IQGAP3 (IQ motif containing GTPase activating protein 1), Gallus gallus [A0A1D5PIZ8]

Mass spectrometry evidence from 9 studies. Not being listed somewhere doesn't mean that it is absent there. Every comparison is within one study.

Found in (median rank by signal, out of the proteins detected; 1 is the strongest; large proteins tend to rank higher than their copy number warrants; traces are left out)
bursa of Fabricius (Gallus gallus with Reticuloendotheliosis virus) — #97 of 5600 (1 study)
embryonic fibroblasts — #79 of 2300 (1 study)
DT40 cells — #360 of 4100 (1 study)
midbrain — #720 of 5800 (1 study)
chondrogenic micromass culture — #860 of 5900 (1 study)
skeletal muscle — #400 of 1000 (1 study)
brain — #1800 of 6300 (1 study)
liver — #1900 of 5300 (1 study)

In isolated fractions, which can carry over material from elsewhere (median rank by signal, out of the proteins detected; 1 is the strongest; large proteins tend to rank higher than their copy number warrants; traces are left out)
pectoralis major muscle, sarcoplasmic reticulum — #370 of 1700 (1 study)

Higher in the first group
day 15 vs day 1 of chondrogenic culture [chondrogenic micromass cultures from chicken embryonic limb bud chondroprogenitor cells]: 3.2× (n=3)
day 6 vs day 1 of chondrogenic culture [chondrogenic micromass cultures from chicken embryonic limb bud chondroprogenitor cells]: 2× (n=3)